# Danio rerio polr2e – DNA-directed RNA polymerase II subunit E

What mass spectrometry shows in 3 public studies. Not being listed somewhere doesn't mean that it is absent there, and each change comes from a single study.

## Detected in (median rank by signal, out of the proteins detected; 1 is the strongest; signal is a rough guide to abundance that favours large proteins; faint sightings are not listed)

  liver | no. 2200 of 5200 (1 study)
  larva | no. 2400 of 6000 (1 study)
  embryo | no. 4500 of 7700 (1 study)